T-complex protein 1, epsilon subunit, putative (Tb927.11.14250) in Trypanosoma brucei

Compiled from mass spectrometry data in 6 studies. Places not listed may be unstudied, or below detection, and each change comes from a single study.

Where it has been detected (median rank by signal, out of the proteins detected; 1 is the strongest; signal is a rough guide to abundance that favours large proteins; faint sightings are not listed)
bloodstream form  #140 of 3900 (1 study)
cultured cells  #250 of 3700 (4 studies, 91 to 330)

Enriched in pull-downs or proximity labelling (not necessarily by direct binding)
TbVPS23 pull-down vs untagged control pull-down [anti-GFP pull-downs from cryomilled Trypanosoma brucei cells]: 2.2× (n=2)